## Protein abundance in human H9 embryonic stem cells carrying a non-targeting shRNA (rows 1–505 of 4552)

Human H9 embryonic stem cells were stably transduced with a lentiviral non-targeting control shRNA, kept undifferentiated on Geltrex in mTeSR1 medium, and lysed whole in urea buffer for label-free proteomics. These cells were the control for a study of UBE2K, a ubiquitin-conjugating enzyme that is highly expressed in pluripotent cells and promotes the degradation of histone H3.

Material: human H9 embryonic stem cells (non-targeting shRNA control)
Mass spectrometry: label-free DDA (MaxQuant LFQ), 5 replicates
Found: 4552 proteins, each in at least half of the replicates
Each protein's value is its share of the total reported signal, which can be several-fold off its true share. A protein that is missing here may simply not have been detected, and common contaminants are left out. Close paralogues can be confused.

gene_name	name	amount (%)
ACTB	Actin, cytoplasmic 1	2.2
HSP90AB1	Heat shock protein HSP 90-beta	1.5
H2BC14	Histone H2B type 1-M	1.3
TUBA1B	Tubulin alpha-1B chain	1.1
GAPDH	Glyceraldehyde-3-phosphate dehydrogenase	1.1
ENO1	Alpha-enolase	0.88
EEF1A1/EEF1A1P5	Elongation factor 1-alpha 1	0.87
HSPD1	60 kDa heat shock protein, mitochondrial	0.86
TUBB4B	Tubulin beta-4B chain	0.85
FASN	Fatty acid synthase	0.74
EEF2	Elongation factor 2	0.74
ALDOA	Fructose-bisphosphate aldolase A	0.59
PPIA	Peptidyl-prolyl cis-trans isomerase A	0.56
LDHB	L-lactate dehydrogenase B chain	0.56
NPM1	Nucleophosmin	0.55
PKM	Pyruvate kinase PKM	0.54
HSPA8	Heat shock cognate 71 kDa protein	0.51
HNRNPA2B1	Heterogeneous nuclear ribonucleoproteins A2/B1	0.51
HSP90AA1	Heat shock protein HSP 90-alpha	0.51
H2AC20/H2AC18	Histone H2A type 2-C	0.49
UBA1	Ubiquitin-like modifier-activating enzyme 1	0.47
HNRNPM	Heterogeneous nuclear ribonucleoprotein M	0.47
PGK1	Phosphoglycerate kinase 1	0.46
HNRNPU	Heterogeneous nuclear ribonucleoprotein U	0.46
HNRNPK	Heterogeneous nuclear ribonucleoprotein K	0.45
HNRNPA1	Heterogeneous nuclear ribonucleoprotein A1	0.43
PRDX1	Peroxiredoxin-1	0.42
FLNA	Filamin-A	0.41
NONO	Non-POU domain-containing octamer-binding protein	0.4
YWHAZ	14-3-3 protein zeta/delta	0.4
NCL	Nucleolin	0.39
PFN1	Profilin-1	0.38
HNRNPC	Heterogeneous nuclear ribonucleoprotein C	0.37
MYH9	Myosin-9	0.36
RPL4	Large ribosomal subunit protein uL4	0.36
HSP90B1	Endoplasmin	0.35
PDIA3	Protein disulfide-isomerase A3	0.34
VCP	Transitional endoplasmic reticulum ATPase	0.34
CSE1L	Exportin-2	0.33
RPL3	Large ribosomal subunit protein uL3	0.32
ATP5F1B	ATP synthase F(1) complex subunit beta, mitochondrial	0.32
TPM3		0.32
YWHAE	14-3-3 protein epsilon	0.3
CCT2	T-complex protein 1 subunit beta	0.3
TRIM28	Transcription intermediary factor 1-beta	0.3
TUBB	Tubulin beta chain	0.3
CFL1	Cofilin-1	0.29
TKT	Transketolase	0.29
LDHA	L-lactate dehydrogenase A chain	0.29
EIF4A1	Eukaryotic initiation factor 4A-I	0.29
RAN	GTP-binding nuclear protein Ran	0.29
ATP5F1A	ATP synthase F(1) complex subunit alpha, mitochondrial	0.28
CLTC	Clathrin heavy chain 1	0.28
HSPE1	10 kDa heat shock protein, mitochondrial	0.27
CCT8	T-complex protein 1 subunit theta	0.27
B2R959	cDNA, FLJ94229, highly similar to Homo sapiens heterogeneous nuclear ribonucleoprotein L (HNRPL),mRNA	0.27
KPNB1	Importin subunit beta-1	0.26
PCBP1	Poly(rC)-binding protein 1	0.26
RPS8	Small ribosomal subunit protein eS8	0.26
HSPA4	Heat shock 70 kDa protein 4	0.26
SET	Protein SET	0.26
RPS3A	Small ribosomal subunit protein eS1	0.26
DPYSL3	DPYSL3 protein	0.26
RPL6	Large ribosomal subunit protein eL6	0.25
SFPQ	Splicing factor, proline- and glutamine-rich	0.25
UGP2	UTP--glucose-1-phosphate uridylyltransferase	0.25
MYH10	Myosin-10	0.25
DYNC1H1	Cytoplasmic dynein 1 heavy chain 1	0.24
GDI2	Rab GDP dissociation inhibitor beta	0.24
PGAM1	Phosphoglycerate mutase 1	0.24
VCL	Vinculin	0.24
RPS4X	Small ribosomal subunit protein eS4, X isoform	0.24
STMN1	Stathmin	0.24
NASP	Nuclear autoantigenic sperm protein	0.23
DDX5	Probable ATP-dependent RNA helicase DDX5	0.23
STIP1	Stress-induced-phosphoprotein 1	0.23
MSN	Moesin	0.23
DHX9	ATP-dependent RNA helicase A	0.23
IDH1	Isocitrate dehydrogenase [NADP] cytoplasmic	0.23
PAICS	Bifunctional phosphoribosylaminoimidazole carboxylase/phosphoribosylaminoimidazole succinocarboxamide synthetase	0.23
UCHL1	Ubiquitin carboxyl-terminal hydrolase isozyme L1	0.23
HMGB1/HMGB1P1	High mobility group protein B1	0.23
HNRNPD	Heterogeneous nuclear ribonucleoprotein D0	0.23
CCT5	T-complex protein 1 subunit epsilon	0.22
MDH2	Malate dehydrogenase, mitochondrial	0.22
LMNB1	Lamin-B1	0.22
RPL5	Large ribosomal subunit protein uL18	0.22
XRCC5	X-ray repair cross-complementing protein 5	0.22
CCT3	T-complex protein 1 subunit gamma	0.22
RPL13	Large ribosomal subunit protein eL13	0.21
KHSRP	Far upstream element-binding protein 2	0.21
TCP1	T-complex protein 1 subunit alpha	0.21
EIF3A	Eukaryotic translation initiation factor 3 subunit A	0.21
YWHAQ	14-3-3 protein theta	0.21
RPS3	Small ribosomal subunit protein uS3	0.21
RPS7	Small ribosomal subunit protein eS7	0.2
DDX39B	Spliceosome RNA helicase DDX39B	0.2
IGF2BP1	Insulin-like growth factor 2 mRNA-binding protein 1	0.2
RPL7	Large ribosomal subunit protein uL30	0.2
RPS18	Small ribosomal subunit protein uS13	0.2
RPSA	Small ribosomal subunit protein uS2	0.2
RPL7A	Large ribosomal subunit protein eL8	0.2
NME2	Nucleoside diphosphate kinase B	0.2
XRCC6	X-ray repair cross-complementing protein 6	0.2
RPS9	Small ribosomal subunit protein uS4	0.19
RPL8	Large ribosomal subunit protein uL2	0.19
MATR3	Matrin-3	0.19
PHGDH	D-3-phosphoglycerate dehydrogenase	0.19
RPS6	Small ribosomal subunit protein eS6	0.19
HNRNPH1	Heterogeneous nuclear ribonucleoprotein H	0.19
GSTP1	Glutathione S-transferase P	0.19
CCT4	T-complex protein 1 subunit delta	0.19
ACLY	ATP-citrate synthase	0.19
RPS2	Small ribosomal subunit protein uS5	0.19
RPL19	Large ribosomal subunit protein eL19	0.19
HSPA9	Stress-70 protein, mitochondrial	0.19
SND1	Staphylococcal nuclease domain-containing protein 1	0.19
H2AZ2/H2AZ1	Histone H2A.V	0.18
GPI	Glucose-6-phosphate isomerase	0.18
CCT6A	T-complex protein 1 subunit zeta	0.18
PRKDC	DNA-dependent protein kinase catalytic subunit	0.18
CCT7	T-complex protein 1 subunit eta	0.18
RPS11	Small ribosomal subunit protein uS17	0.18
RCC2	Protein RCC2	0.18
RPS5	Small ribosomal subunit protein uS7	0.17
RPL10	Large ribosomal subunit protein uL16	0.17
SERPINH1	Serpin H1	0.17
RPL15	Large ribosomal subunit protein eL15	0.17
PARP1	Poly [ADP-ribose] polymerase 1	0.17
RPS19	Small ribosomal subunit protein eS19	0.16
EZR	Ezrin	0.16
AHCY	Adenosylhomocysteinase	0.16
MTHFD1	C-1-tetrahydrofolate synthase, cytoplasmic	0.16
VIM	Vimentin	0.16
YWHAG	14-3-3 protein gamma	0.15
L1TD1	LINE-1 type transposase domain-containing protein 1	0.15
RPL13A	Large ribosomal subunit protein uL13	0.15
PGD	6-phosphogluconate dehydrogenase, decarboxylating	0.15
RPL11	Large ribosomal subunit protein uL5	0.15
RPL28	Large ribosomal subunit protein eL28	0.15
HSPA5	Endoplasmic reticulum chaperone BiP	0.15
TMSB4X	Thymosin beta-4	0.15
RPS12	Small ribosomal subunit protein eS12	0.15
EEF1G	Elongation factor 1-gamma	0.15
CLIC1	Chloride intracellular channel protein 1	0.15
EIF5A/EIF5AL1/EIF5A2	Eukaryotic translation initiation factor 5A-1	0.15
LIN28A	Protein lin-28 homolog A	0.14
CBS	Cystathionine beta-synthase	0.14
PARK7	Parkinson disease protein 7	0.14
EEF1D	Elongation factor 1-delta	0.14
LRPPRC	Leucine-rich PPR motif-containing protein, mitochondrial	0.14
RPS17	Small ribosomal subunit protein eS17	0.14
DPYSL2	Dihydropyrimidinase-related protein 2	0.14
ILF3	Interleukin enhancer-binding factor 3	0.14
RPL18	Large ribosomal subunit protein eL18	0.13
P4HB	Protein disulfide-isomerase	0.13
RPL32	Large ribosomal subunit protein eL32	0.13
PRDX2	Peroxiredoxin-2	0.13
SRSF1	Serine/arginine-rich splicing factor 1	0.13
FSCN1	Fascin	0.13
RPL12	Large ribosomal subunit protein uL11	0.13
TPI1	Triosephosphate isomerase	0.13
RPL18A	Large ribosomal subunit protein eL20	0.13
CALM1	Calmodulin	0.13
SRSF3	Serine/arginine-rich splicing factor 3	0.13
RACK1	Small ribosomal subunit protein RACK1	0.13
PABPC1	Polyadenylate-binding protein 1	0.13
RPL23A	Large ribosomal subunit protein uL23	0.13
RPL10A	Large ribosomal subunit protein uL1	0.13
DDX3X/DDX3Y	ATP-dependent RNA helicase DDX3X	0.13
GART	Trifunctional purine biosynthetic protein adenosine-3	0.13
PPP2R1A	Serine/threonine-protein phosphatase 2A 65 kDa regulatory subunit A alpha isoform	0.12
MDH1	Malate dehydrogenase, cytoplasmic	0.12
PA2G4	Proliferation-associated protein 2G4	0.12
PFAS	Phosphoribosylformylglycinamidine synthase	0.12
RPL27A	Large ribosomal subunit protein uL15	0.12
PDIA6	Protein disulfide-isomerase A6	0.12
GANAB	Neutral alpha-glucosidase AB	0.12
RPLP0	Large ribosomal subunit protein uL10	0.12
TLN1	Talin-1	0.12
CAD	Multifunctional protein CAD	0.12
HNRNPAB	Heterogeneous nuclear ribonucleoprotein A/B	0.12
WDR1	WD repeat-containing protein 1	0.12
ATIC	Bifunctional purine biosynthesis protein ATIC	0.12
EIF4G1	Eukaryotic translation initiation factor 4 gamma 1	0.12
RPL22	Large ribosomal subunit protein eL22	0.12
CNN2	Calponin-2	0.12
RPL26	Large ribosomal subunit protein uL24	0.12
DDX17	Probable ATP-dependent RNA helicase DDX17	0.12
CAP1	Adenylyl cyclase-associated protein 1	0.11
FUBP1	Far upstream element-binding protein 1	0.11
RPLP1	Large ribosomal subunit protein P1	0.11
ANP32A	Acidic leucine-rich nuclear phosphoprotein 32 family member A	0.11
RPS20	Small ribosomal subunit protein uS10	0.11
PDIA4	Protein disulfide-isomerase A4	0.11
EPRS1	Bifunctional glutamate/proline--tRNA ligase	0.11
HNRNPR	Heterogeneous nuclear ribonucleoprotein R	0.11
SF3B3	Splicing factor 3B subunit 3	0.11
MCM3	DNA replication licensing factor MCM3	0.11
MCM7	DNA replication licensing factor MCM7	0.11
SERBP1	SERPINE1 mRNA-binding protein 1	0.11
AASS	Alpha-aminoadipic semialdehyde synthase, mitochondrial	0.11
ACTC1/ACTA1/ACTG2/…	Actin, alpha cardiac muscle 1	0.11
PCNA	Proliferating cell nuclear antigen	0.11
PPIB	Peptidyl-prolyl cis-trans isomerase B	0.11
ANXA5	Annexin A5	0.11
RPS25	Small ribosomal subunit protein eS25	0.11
RBMX	RNA-binding motif protein, X chromosome	0.11
MYL6	Myosin light polypeptide 6	0.11
PHB1	Prohibitin 1	0.11
TALDO1	Transaldolase	0.11
RPS23	Small ribosomal subunit protein uS12	0.11
TPM4	Tropomyosin alpha-4 chain	0.1
YWHAB	14-3-3 protein beta/alpha	0.1
RPL17	Large ribosomal subunit protein uL22	0.1
RPS16	Small ribosomal subunit protein uS9	0.1
RPS13	Small ribosomal subunit protein uS15	0.1
KPNA2	Importin subunit alpha-1	0.1
RANBP1	Ran-specific GTPase-activating protein	0.099
RPS15	Small ribosomal subunit protein uS19	0.099
IPO5	Importin-5	0.099
IMPDH2	Inosine-5'-monophosphate dehydrogenase 2	0.099
MCM4	DNA replication licensing factor MCM4	0.099
HNRNPA0	Heterogeneous nuclear ribonucleoprotein A0	0.099
H3C1	Histone H3.1	0.099
TARS1	Threonine--tRNA ligase 1, cytoplasmic	0.099
RPL21	Large ribosomal subunit protein eL21	0.099
H4C1	Histone H4	0.098
NAP1L1	Nucleosome assembly protein 1-like 1	0.098
TBCA	Tubulin-specific chaperone A	0.098
ACAT2	Acetyl-CoA acetyltransferase, cytosolic	0.097
RPL24	Large ribosomal subunit protein eL24	0.096
FKBP4	Peptidyl-prolyl cis-trans isomerase FKBP4	0.096
CALR	Calreticulin	0.095
DBN1	Drebrin	0.095
TPR	Nucleoprotein TPR	0.095
EIF3C/EIF3CL	Eukaryotic translation initiation factor 3 subunit C	0.094
CKB	Creatine kinase B-type	0.094
HNRNPA3	Heterogeneous nuclear ribonucleoprotein A3	0.094
RPL30	Large ribosomal subunit protein eL30	0.093
IGF2BP3	Insulin-like growth factor 2 mRNA-binding protein 3	0.093
RPL31	Large ribosomal subunit protein eL31	0.093
SHMT2	Serine hydroxymethyltransferase, mitochondrial	0.093
RPL23	Large ribosomal subunit protein uL14	0.092
ST13/ST13P5	Hsc70-interacting protein	0.092
PSAT1	Phosphoserine aminotransferase	0.091
PEBP1	Phosphatidylethanolamine-binding protein 1	0.091
RPL37A	Large ribosomal subunit protein eL43	0.09
HSD17B4	Peroxisomal multifunctional enzyme type 2	0.09
G3BP1	Ras GTPase-activating protein-binding protein 1	0.09
SUPT16H	FACT complex subunit SPT16	0.089
EIF4B	Eukaryotic translation initiation factor 4B	0.089
CAND1	Cullin-associated NEDD8-dissociated protein 1	0.089
PHB2	Prohibitin-2	0.089
PTMA	Prothymosin alpha	0.089
RPS10	Small ribosomal subunit protein eS10	0.088
SLC25A6	ADP/ATP translocase 3	0.088
HSPH1	Heat shock protein 105 kDa	0.088
PTBP1	Polypyrimidine tract-binding protein 1	0.087
AARS1	Alanine--tRNA ligase, cytoplasmic	0.086
PCBP2	Poly(rC) binding protein 2	0.085
RPS14	Small ribosomal subunit protein uS11	0.085
MCM6	DNA replication licensing factor MCM6	0.085
CSDE1	Cold shock domain-containing protein E1	0.084
MSH6	DNA mismatch repair protein Msh6	0.084
MCM2	DNA replication licensing factor MCM2	0.084
PRDX6	Peroxiredoxin-6	0.083
MIF	Macrophage migration inhibitory factor	0.083
KHDRBS1	KH domain-containing, RNA-binding, signal transduction-associated protein 1	0.083
SRP14	Signal recognition particle 14 kDa protein	0.082
SPTBN1	Spectrin beta chain, non-erythrocytic 1	0.082
HMGA1	High mobility group protein HMG-I/HMG-Y	0.081
GCN1	Stalled ribosome sensor GCN1	0.08
ERH	Enhancer of rudimentary homolog	0.08
NAP1L4	Nucleosome assembly protein 1-like 4	0.08
CAPZB	F-actin-capping protein subunit beta	0.08
DHX15	ATP-dependent RNA helicase DHX15	0.08
RPL34	Large ribosomal subunit protein eL34	0.08
NPEPPS	Puromycin-sensitive aminopeptidase	0.079
TUBB2B	Tubulin beta-2B chain	0.079
RBBP7	Histone-binding protein RBBP7	0.078
HNRNPDL	Heterogeneous nuclear ribonucleoprotein D-like	0.078
PSMD2	26S proteasome non-ATPase regulatory subunit 2	0.078
RPL29	Large ribosomal subunit protein eL29	0.077
KRT8	Keratin, type II cytoskeletal 8	0.077
SF3B1	Splicing factor 3B subunit 1	0.076
RPL14	Large ribosomal subunit protein eL14	0.075
RPS27A	Ubiquitin-ribosomal protein eS31 fusion protein	0.075
SRSF6	Serine/arginine-rich splicing factor 6	0.075
H1-5	Histone H1.5	0.075
S100A11	Protein S100-A11	0.075
RPS24	Small ribosomal subunit protein eS24	0.075
EEF1B2	Elongation factor 1-beta	0.074
DDB1	DNA damage-binding protein 1	0.074
NUMA1	Nuclear mitotic apparatus protein 1	0.074
GMPS	GMP synthase [glutamine-hydrolyzing]	0.073
CNBP	CCHC-type zinc finger nucleic acid binding protein	0.073
ADH5	Alcohol dehydrogenase class-3	0.073
PSMC6	26S proteasome regulatory subunit 10B	0.073
RANBP2	E3 SUMO-protein ligase RanBP2	0.073
PSMC4	26S proteasome regulatory subunit 6B	0.072
RPL27	Large ribosomal subunit protein eL27	0.072
SNRNP200	U5 small nuclear ribonucleoprotein 200 kDa helicase	0.072
RPS15A	Small ribosomal subunit protein uS8	0.072
H1-3	Histone H1.3	0.072
RUVBL1	RuvB-like 1	0.072
EIF4H	Eukaryotic translation initiation factor 4H	0.071
HMGCS1	Hydroxymethylglutaryl-CoA synthase, cytoplasmic	0.071
MCM5	DNA replication licensing factor MCM5	0.071
GLO1	Lactoylglutathione lyase	0.071
PSMA6	Proteasome subunit alpha type-6	0.071
HNRNPF	Heterogeneous nuclear ribonucleoprotein F	0.07
ILF2	Interleukin enhancer-binding factor 2	0.07
YWHAH	14-3-3 protein eta	0.07
HUWE1	E3 ubiquitin-protein ligase HUWE1	0.07
LMNB2		0.07
EIF2S3/EIF2S3B	Eukaryotic translation initiation factor 2 subunit 3	0.069
A0A024R8V0		0.069
SEPTIN7	Septin-7	0.068
H2BC17	Histone H2B type 1-O	0.068
FABP5	Fatty acid-binding protein 5	0.068
CTSC	Dipeptidyl peptidase 1	0.068
ADAR	Double-stranded RNA-specific adenosine deaminase	0.067
CRABP1	Cellular retinoic acid-binding protein 1	0.067
TXN	Thioredoxin	0.067
HYOU1	Hypoxia up-regulated protein 1	0.066
PSPC1	Paraspeckle component 1	0.066
APEX1	DNA repair nuclease/redox regulator APEX1	0.066
PSMD11	26S proteasome non-ATPase regulatory subunit 11	0.065
DDX1	ATP-dependent RNA helicase DDX1	0.065
CNDP2	Cytosolic non-specific dipeptidase	0.065
RTCB	RNA-splicing ligase RtcB homolog	0.065
CAPRIN1	Caprin-1	0.065
PSMC2	26S proteasome regulatory subunit 7	0.065
PRKCSH	Glucosidase 2 subunit beta	0.064
SEPTIN2	Septin-2	0.064
RPS27	Small ribosomal subunit protein eS27	0.064
SARNP	SAP domain-containing ribonucleoprotein	0.064
RUVBL2	RuvB-like 2	0.064
RPS21	Small ribosomal subunit protein eS21	0.064
GTF2I	General transcription factor II-I	0.064
XPO1	Exportin-1	0.064
PSMA1	Proteasome subunit alpha type-1	0.063
RPS26	Small ribosomal subunit protein eS26	0.063
PRPF8	Pre-mRNA-processing-splicing factor 8	0.063
MSH2	DNA mismatch repair protein Msh2	0.063
PRDX3	Thioredoxin-dependent peroxide reductase, mitochondrial	0.063
PSMD1	26S proteasome non-ATPase regulatory subunit 1	0.063
RPL36A	Large ribosomal subunit protein eL42	0.063
PSMA3	Proteasome subunit alpha type-3	0.063
TNPO1	Transportin-1	0.063
THRAP3	Thyroid hormone receptor-associated protein 3	0.063
SRSF7	Serine/arginine-rich splicing factor 7	0.062
VARS1	Valine--tRNA ligase	0.062
ATP1A1	Sodium/potassium-transporting ATPase subunit alpha-1	0.062
GNB1	Guanine nucleotide-binding protein G(I)/G(S)/G(T) subunit beta-1	0.062
FLNB	Filamin-B	0.062
UBA2	SUMO-activating enzyme subunit 2	0.062
EIF3B	Eukaryotic translation initiation factor 3 subunit B	0.061
RPL9	Large ribosomal subunit protein uL6	0.061
RPL35	Large ribosomal subunit protein uL29	0.061
YARS1	Tyrosine--tRNA ligase, cytoplasmic	0.061
CACYBP	Calcyclin-binding protein	0.061
NOLC1	Nucleolar and coiled-body phosphoprotein 1	0.061
SPTAN1	Spectrin alpha chain, non-erythrocytic 1	0.061
RPL36	Large ribosomal subunit protein eL36	0.06
SMC3	Structural maintenance of chromosomes protein 3	0.06
TUFM	Elongation factor Tu, mitochondrial	0.06
PSIP1	PC4 and SFRS1-interacting protein	0.06
EFTUD2	116 kDa U5 small nuclear ribonucleoprotein component	0.059
RPLP2	Large ribosomal subunit protein P2	0.059
LAMC1	Laminin subunit gamma-1	0.059
HMGB2	High mobility group protein B2	0.059
CLIC4	Chloride intracellular channel protein 4	0.059
TUBA1A	Tubulin alpha-1A chain	0.059
SRP9	Signal recognition particle 9 kDa protein	0.059
PSMA7	Proteasome subunit alpha type-7	0.058
TMSB10	Thymosin beta-10	0.058
LARS1	Leucine--tRNA ligase, cytoplasmic	0.058
COPA	Coatomer subunit alpha	0.058
SMARCC1	SWI/SNF complex subunit SMARCC1	0.058
MAT2A	S-adenosylmethionine synthase isoform type-2	0.058
H2AC6	Histone H2A type 1-C	0.056
SYNCRIP	Heterogeneous nuclear ribonucleoprotein Q	0.056
NLRP2	NACHT, LRR and PYD domains-containing protein 2	0.056
DPY30	Protein dpy-30 homolog	0.056
SRRM2	Serine/arginine repetitive matrix protein 2	0.055
STRAP	Serine-threonine kinase receptor-associated protein	0.055
KRT18	Keratin, type I cytoskeletal 18	0.055
RBM14	RNA-binding protein 14	0.055
RPS28	Small ribosomal subunit protein eS28	0.055
ATP5PO	ATP synthase peripheral stalk subunit OSCP, mitochondrial	0.055
PSMC1	26S proteasome regulatory subunit 4	0.055
HDLBP	Vigilin	0.055
ABCE1	ATP-binding cassette sub-family E member 1	0.055
PRPF19	Pre-mRNA-processing factor 19	0.055
IARS1	Isoleucine--tRNA ligase, cytoplasmic	0.055
PDCD6IP	Programmed cell death 6-interacting protein	0.054
GSPT1	Eukaryotic peptide chain release factor GTP-binding subunit ERF3A	0.054
ARHGDIA	Rho GDP-dissociation inhibitor 1	0.054
AKR1B1	Aldo-keto reductase family 1 member B1	0.054
PSMC5	26S proteasome regulatory subunit 8	0.054
PSMB6	Proteasome subunit beta type-6	0.054
ANXA2/ANXA2P2	Annexin A2	0.053
EIF3D	Eukaryotic translation initiation factor 3 subunit D	0.053
CAPZA1	F-actin-capping protein subunit alpha-1	0.053
MAPRE1	Microtubule-associated protein RP/EB family member 1	0.053
PSMC3	26S proteasome regulatory subunit 6A	0.053
USP5	Ubiquitin carboxyl-terminal hydrolase 5	0.052
FBL	rRNA 2'-O-methyltransferase fibrillarin	0.052
PLEC	Plectin	0.052
NES	Nestin	0.052
RBM3	RNA-binding protein 3	0.052
EIF3F	Eukaryotic translation initiation factor 3 subunit F	0.052
SAFB	Scaffold attachment factor B1	0.052
RSL1D1	Ribosomal L1 domain-containing protein 1	0.052
SF3B2	Splicing factor 3B subunit 2	0.052
TPT1	Translationally-controlled tumor protein	0.052
CTNND1	Catenin delta-1	0.052
FKBP3	Peptidyl-prolyl cis-trans isomerase FKBP3	0.052
LTA4H	Leukotriene A-4 hydrolase	0.052
HNRNPH3	Heterogeneous nuclear ribonucleoprotein H3	0.051
EIF4A3	Eukaryotic initiation factor 4A-III	0.051
CCAR2	Cell cycle and apoptosis regulator protein 2	0.051
SLC25A5	ADP/ATP translocase 2	0.051
EIF3I	Eukaryotic translation initiation factor 3 subunit I	0.051
CNN3	Calponin-3	0.051
QARS1	Glutamine--tRNA ligase	0.051
TUBB3	Tubulin beta-3 chain	0.051
ARCN1	Coatomer subunit delta	0.05
MAP1B	Microtubule-associated protein 1B	0.05
SUB1	Activated RNA polymerase II transcriptional coactivator p15	0.05
LASP1	LIM and SH3 domain protein 1	0.05
ENO2	Gamma-enolase	0.05
ACTN4	Alpha-actinin-4	0.05
RAB11B	Ras-related protein Rab-11B	0.05
TRAP1	Heat shock protein 75 kDa, mitochondrial	0.049
ACTR3	Actin-related protein 3	0.049
U2AF1	Splicing factor U2AF 35 kDa subunit	0.049
APOE	Apolipoprotein E	0.049
SF1	Splicing factor 1	0.049
FUS	RNA-binding protein FUS	0.049
API5	Apoptosis inhibitor 5	0.048
DARS1	Aspartate--tRNA ligase, cytoplasmic	0.048
TRA2B	Transformer-2 protein homolog beta	0.048
FXR1	RNA-binding protein FXR1	0.048
SSB	Lupus La protein	0.048
CTSD	Cathepsin D	0.047
PPM1G	Protein phosphatase 1G	0.047
HSPA1A	Heat shock 70 kDa protein 1A/1B	0.047
MARS1	Methionine--tRNA ligase, cytoplasmic	0.047
PSMB5	Proteasome subunit beta type-5	0.047
BCLAF1	Bcl-2-associated transcription factor 1	0.047
KARS1	Lysine--tRNA ligase	0.047
HK1	Hexokinase-1	0.047
CTNNA1	Catenin alpha-1	0.047
PPP2CA	Serine/threonine-protein phosphatase 2A catalytic subunit alpha isoform	0.047
PRPS1	Ribose-phosphate pyrophosphokinase 1	0.047
CALD1	Caldesmon 1	0.047
TPM1	Tropomyosin 1 (Alpha) isoform 4	0.047
CBX3	Chromobox protein homolog 3	0.046
RANGAP1	Ran GTPase-activating protein 1	0.046
EIF3L	Eukaryotic translation initiation factor 3 subunit L	0.046
PSMA5	Proteasome subunit alpha type-5	0.046
CBR1	Carbonyl reductase [NADPH] 1	0.046
PPP1CA	Serine/threonine-protein phosphatase PP1-alpha catalytic subunit	0.046
RARS1	Arginine--tRNA ligase, cytoplasmic	0.046
PSMA2	Proteasome subunit alpha type-2	0.046
ADSL	Adenylosuccinate lyase	0.046
SNRNP70	U1 small nuclear ribonucleoprotein 70 kDa	0.046
POP1	Ribonucleases P/MRP protein subunit POP1	0.045
RRBP1	Ribosome-binding protein 1	0.045
DLD	Dihydrolipoyl dehydrogenase, mitochondrial	0.045
UBE2N	Ubiquitin-conjugating enzyme E2 N	0.045
RHOA	Transforming protein RhoA	0.045
SUMO2	Small ubiquitin-related modifier 2	0.045
MAP4	Microtubule-associated protein 4	0.045
HNRNPUL2	Heterogeneous nuclear ribonucleoprotein U-like protein 2	0.044
TARDBP	TAR DNA-binding protein 43	0.044
SF3A3	Splicing factor 3A subunit 3	0.044
SMC1A	Structural maintenance of chromosomes protein 1A	0.044
PFKP	ATP-dependent 6-phosphofructokinase, platelet type	0.044
CDK1	Cyclin-dependent kinase 1	0.044
SEPHS1	Selenide, water dikinase 1	0.044
PLIN3	Perilipin-3	0.044
VAT1	Synaptic vesicle membrane protein VAT-1 homolog	0.044
DUT	Deoxyuridine 5'-triphosphate nucleotidohydrolase, mitochondrial	0.043
NAA15	N-alpha-acetyltransferase 15, NatA auxiliary subunit	0.043
ATP5IF1	ATPase inhibitor, mitochondrial	0.043
SAE1	SUMO-activating enzyme subunit 1	0.043
CRMP1	Dihydropyrimidinase-related protein 1	0.043
BTF3	Transcription factor BTF3	0.043
DDX21	Nucleolar RNA helicase 2	0.043
CORO1C	Coronin-1C	0.043
NARS1	Asparagine--tRNA ligase, cytoplasmic	0.043
GLRX3	Glutaredoxin-3	0.043
PSMD4	26S proteasome non-ATPase regulatory subunit 4	0.042
ANXA6	Annexin A6	0.042
HINT1	Adenosine 5'-monophosphoramidase HINT1	0.042
CBX5	Chromobox protein homolog 5	0.041
CTTN	Src substrate cortactin	0.041
ALDH7A1	Alpha-aminoadipic semialdehyde dehydrogenase	0.041
DAZAP1	DAZ-associated protein 1	0.041
U2AF2	Splicing factor U2AF 65 kDa subunit	0.041
TCEA1	Transcription elongation factor A protein 1	0.04

The most abundant proteins are cytoskeletal actin and tubulins, glycolytic enzymes, chaperones such as HSP90 and HSPD1, translation factors and core histones, as expected for rapidly dividing cells. Fatty acid synthase and several hnRNPs also rank high, consistent with the strong biosynthetic and RNA-processing activity of pluripotent stem cells.